Mus musculus Capns2 – Calpain small subunit 2

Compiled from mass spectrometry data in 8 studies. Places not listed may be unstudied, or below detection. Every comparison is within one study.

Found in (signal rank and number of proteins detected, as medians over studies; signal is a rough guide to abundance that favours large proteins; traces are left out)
- saliva | #400 of 2700 (1 study)
- paw skin | #870 of 6900 (2 studies, 760 to 990)
- colon (Mus musculus with Citrobacter rodentium) | #1200 of 4700 (1 study)
- Th17 cells | #1600 of 3100 (1 study)
- cortical GFP-negative cells | #2700 of 4700 (1 study)
- forepaw | #2400 of 3500 (1 study)
- microglia | #3400 of 6000 (1 study)

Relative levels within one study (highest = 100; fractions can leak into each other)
- paw skin 100